## Casq2 (Calsequestrin-2) in Rattus norvegicus

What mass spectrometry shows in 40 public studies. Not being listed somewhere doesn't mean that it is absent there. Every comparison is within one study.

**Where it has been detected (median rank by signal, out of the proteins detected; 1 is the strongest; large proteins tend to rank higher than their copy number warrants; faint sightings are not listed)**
- left ventricle  no. 91 of 5400 (1 study)
- left atrium  no. 100 of 5600 (1 study)
- right ventricle  no. 78 of 3200 (2 studies, 77 to 78)
- right atrium  no. 110 of 5700 (1 study)
- heart left ventricle  no. 130 of 3300 (5 studies, 63 to 260)
- heart  no. 110 of 2100 (14 studies, middle half 79 to 130)
- atrial cardiomyocytes  no. 160 of 4400 (1 study)
- heart ventricle  no. 120 of 2100 (1 study)
- cardiomyocytes  no. 160 of 3500 (4 studies, 90 to 210)
- muscle  no. 230 of 1400 (1 study)
- skeletal muscle  no. 340 of 2600 (2 studies, 220 to 450)
- cardiomyocyte-neuron co-culture  no. 370 of 2500 (1 study)
- plantaris muscle  no. 440 of 1100 (1 study)
- gastrocnemius muscle  no. 270 of 400 (1 study)
- tibialis anterior muscle  no. 360 of 640 (1 study)
- cardiac fibroblasts  no. 820 of 2800 (1 study)

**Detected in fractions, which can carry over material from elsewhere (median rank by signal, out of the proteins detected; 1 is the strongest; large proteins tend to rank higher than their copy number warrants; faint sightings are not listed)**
- right ventricle, mitochondria  no. 97 of 2500 (1 study)
- neonatal ventricular myocytes, culture medium  no. 49 of 620 (1 study)
- heart, mitochondria  no. 150 of 790 (1 study)
- L6 myoblasts, membranes  no. 1800 of 6200 (1 study)

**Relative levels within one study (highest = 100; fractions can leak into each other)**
- right ventricle 100, left ventricle 84, right atrium 49, left atrium 48
- heart 100, skeletal muscle 36
- skeletal muscle 100, lung 5

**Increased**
- spontaneously hypertensive vs normotensive Wistar Kyoto rats at 30 weeks, in cerebral arteries of spontaneously hypertensive rats vs cerebral arteries of Wistar Kyoto rats: 2.3× (n=4)
- 1 day of differentiation vs undifferentiated myoblasts, in membrane-enriched fraction of rat L6 myoblast cell line differentiated into myotubes: 2× (n=3)
- 3 days of differentiation vs undifferentiated myoblasts, in membrane-enriched fraction of rat L6 myoblast cell line differentiated into myotubes: 2.6× (n=3)
- 7-day myotubes vs undifferentiated myoblasts, in membrane-enriched fraction of rat L6 myoblast cell line differentiated into myotubes: 3.3× (n=3)

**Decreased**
- Tbx18 transduction vs GFP transduction, in neonatal rat ventricular myocytes in culture: 1.7× (n=5)

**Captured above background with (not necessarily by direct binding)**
- PDE3A1-mCherry pull-down vs mCherry alone, in RFP-Trap pull-downs from neonatal rat ventricular myocytes: 23× (n=3)
- PDE3A2-mCherry pull-down vs mCherry alone, in RFP-Trap pull-downs from neonatal rat ventricular myocytes: 5.3× (n=3)

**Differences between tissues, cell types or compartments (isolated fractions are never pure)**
- cardiac fibroblasts vs cardiomyocytes, in Rattus norvegicus: 13× lower (n=3)
- left atrium vs left ventricle, in heart tissue of rats: 1.7× lower (n=3)
- skeletal muscle vs liver, both fresh frozen, in Rattus norvegicus: quantified only in muscle frozen (n=4)
- right atrium vs right ventricle, in heart tissue of rats: 2× lower (n=3)
- skeletal muscle vs heart, in Rattus norvegicus: 2.3× lower (n=8, technical repeats)
- leg muscle vs kidney, in Rattus norvegicus: quantified only in leg muscle (n=4)